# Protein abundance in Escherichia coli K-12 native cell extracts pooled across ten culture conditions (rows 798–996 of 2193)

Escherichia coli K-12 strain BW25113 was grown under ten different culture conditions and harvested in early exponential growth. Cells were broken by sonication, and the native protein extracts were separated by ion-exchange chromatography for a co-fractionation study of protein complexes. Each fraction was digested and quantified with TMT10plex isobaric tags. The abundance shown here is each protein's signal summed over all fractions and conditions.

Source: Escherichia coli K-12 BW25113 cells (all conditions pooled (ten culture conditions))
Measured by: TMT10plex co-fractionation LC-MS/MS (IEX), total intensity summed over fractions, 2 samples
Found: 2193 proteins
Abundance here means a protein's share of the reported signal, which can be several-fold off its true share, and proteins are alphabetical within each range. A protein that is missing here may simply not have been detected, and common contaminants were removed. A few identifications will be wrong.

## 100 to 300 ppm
atpC [P0A6E6]
dkgB [P30863]
dnaN [P0A988]
dut [P06968]
greA [P0A6W5]
hemY [P0ACB7]
hmp [P24232]
ispF [P62617]
lysA [P00861]
pdxH [P0AFI7]
phoA [P00634]
pncC [P0A6G3]
prfC [P0A7I4]
ptsG [P69786]
rlmI [P75876]
rob [P0ACI0]
rstA [P52108]
solA [P40874]
tmk [P0A720]
yccX [P0AB65]
yebV [P64503]
yfaY [P77808]
yfcE [P67095]
yffB [P24178]
zapB [P0AF36]

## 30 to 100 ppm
acrA [P0AE06]
amiB [P26365]
ampC [P00811]
anmK [P77570]
ansA [P0A962]
arcB [P0AEC3]
aroE [P15770]
aroH [P00887]
atpF [P0ABA0]
atpH [P0ABA4]
avtA [P09053]
betB [P17445]
chrR [P0AGE6]
cnoX [P77395]
coaA [P0A6I3]
coaD [P0A6I6]
coaE [P0A6I9]
cobB [P75960]
cpdA [P0AEW4]
cra [P0ACP1]
creA [P0AE91]
cspD [P0A968]
cspI [P0A986]
cutC [P67826]
dadX [P29012]
darP [P0A8X0]
dmsA [P18775]
dnaJ [P08622]
dxr [P45568]
elaB [P0AEH5]
entE [P10378]
erfK [P39176]
fepB [P0AEL6]
fic [P20605]
flgM [P0AEM4]
fnr [P0A9E5]
fre [P0AEN1]
frmR [P0AAP3]
fruB [P69811]
fucU [P0AEN8]
gadB [P69910]
glgX [P15067]
glnG [P0AFB8]
glnK [P0AC55]
gloA [P0AC81]
gntK [P46859]
gppA [P25552]
grxA [P68688]
hcxA [P45579]
hemN [P32131]
hflX [P25519]
hisB [P06987]
hscB [P0A6L9]
hsdR [P08956]
ilvN [P0ADF8]
iscR [P0AGK8]
ispD [Q46893]
ispH [P62623]
kdgK [P37647]
ldcA [P76008]
lpxC [P0A725]
maa [P77791]
mdtE [P37636]
menB [P0ABU0]
menI [P77781]
metH [P13009]
miaB [P0AEI1]
minC [P18196]
mscM [P39285]
mtlA [P00550]
mukB [P22523]
murC [P17952]
murF [P11880]
mutH [P06722]
nadB [P10902]
nadC [P30011]
nadK [P0A7B3]
nagC [P0AF20]
nagD [P0AF24]
nagE [P09323]
nanY [P39353]
narG [P09152]
nirB [P08201]
nuoE [P0AFD1]
nusA [P0AFF6]
otsA [P31677]
oxyR [P0ACQ4]
paaY [P77181]
panE [P0A9J4]
parC [P0AFI2]
pdxK [P40191]
pflA [P0A9N4]
ppiC [P0A9L5]
ppiD [P0ADY1]
prpC [P31660]
putA [P09546]
puuC [P23883]
queC [P77756]
ratB [P52119]
rcnB [P64534]
rhlB [P0A8J8]
ribA [P0A7I7]
rlmM [P0ADR6]
rluD [P33643]
rnr [P21499]
rof [P0AFW8]
rsmG [P0A6U5]
rsmH [P60390]
slyD [P0A9K9]
sufE [P76194]
sufS [P77444]
tatB [P69425]
tdh [P07913]
thiM [P76423]
tldD [P0AGG8]
tolA [P19934]
trhP [P76403]
trmB [P0A8I5]
trpR [P0A881]
truB [P60340]
truD [Q57261]
tsaB [P76256]
tsaC [P45748]
tsaD [P05852]
tusA [P0A890]
typA [P32132]
ung [P12295]
uspD [P0AAB8]
uvrA [P0A698]
wecB [P27828]
wecC [P27829]
xylR [P0ACI3]
yacG [P0A8H8]
yafJ [Q47147]
yafV [Q47679]
yaiL [P51024]
yajL [Q46948]
ybcJ [P0AAS7]
ybeL [P0AAT9]
ybjQ [P0A8C1]
yceH [P29217]
ycfP [P0A8E1]
ychF [P0ABU2]
ychN [P0AB52]
yciA [P0A8Z0]
yciH [P08245]
yciT [P76034]
ycjG [P51981]
ydbK [P52647]
ydeI [P31130]
ydjF [P77721]
yecM [P52007]
yedP [P76329]
yehD [P33343]
yeiG [P33018]
yfcF [P77544]
yffS [P76550]
yggU [P52060]
ygjR [P42599]
yhaJ [P67660]
yhdE [P25536]
yhhW [P46852]
yigI [P0ADP2]
yihI [P0A8H6]
ymdB [P0A8D6]
ymgD [P0AB46]
ynfF [P77783]
yqjG [P42620]
yqjH [Q46871]
yrdD [P45771]
zapA [P0ADS2]
zapG [P0ADW3]
zipA [P77173]
zur [P0AC51]